## tig Trigger factor in Mycobacterium tuberculosis

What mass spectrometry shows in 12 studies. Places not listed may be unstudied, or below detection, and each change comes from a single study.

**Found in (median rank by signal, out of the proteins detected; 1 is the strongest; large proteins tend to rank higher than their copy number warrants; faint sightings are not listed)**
- cultured cells  no. 140 of 2000 (11 studies, middle half 92 to 170)

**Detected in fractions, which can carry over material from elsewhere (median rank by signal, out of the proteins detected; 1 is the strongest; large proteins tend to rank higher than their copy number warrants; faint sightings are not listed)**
- cultured cells, culture medium  no. 88 of 780 (1 study)

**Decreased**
- acid stress pH 4.5 vs pH 6.5 — culture filtrate of Mycobacterium tuberculosis clinical isolate S169 cultures — quantified only in pH 6.5 (n=3)